== Danio rerio Malic enzyme (me3) [A4QPA0] ==

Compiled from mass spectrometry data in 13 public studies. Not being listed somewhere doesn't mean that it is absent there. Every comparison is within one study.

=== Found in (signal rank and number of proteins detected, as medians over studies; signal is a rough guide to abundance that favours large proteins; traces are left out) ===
ventricle — no. 190 of 5000 (1 study)
atrium — no. 230 of 5300 (1 study)
heart atrium — no. 93 of 830 (1 study)
heart — no. 200 of 1200 (1 study)
larval trunk — no. 530 of 5700 (1 study)
heart ventricle — no. 280 of 440 (1 study)
sperm — no. 960 of 4700 (1 study)
PAC2 cells — no. 1200 of 6400 (1 study)
gastrointestinal tract — no. 670 of 1700 (1 study)
embryo — no. 1400 of 3800 (1 study)
eye — no. 1200 of 2700 (1 study)
endothelial cells — no. 1200 of 2000 (1 study)
liver — no. 3100 of 5200 (1 study)

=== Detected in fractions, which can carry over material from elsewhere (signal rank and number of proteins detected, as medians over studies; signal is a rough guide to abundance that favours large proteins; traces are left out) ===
skeletal muscle, mitochondria — no. 150 of 1100 (1 study)

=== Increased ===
zebrafish PAC2 embryonic cell line cultured cells; day 14 (stationary phase) vs day 8 (exponential phase): 1.6× (n=4)
zebrafish PAC2 embryonic cell line cultured cells; day 28 (late stationary phase) vs day 4 (early exponential phase): 1.8× (n=3)
zebrafish PAC2 embryonic cell line cultured cells; day 18 (early stationary phase) vs day 7 (mid-exponential phase): 1.7× (n=3)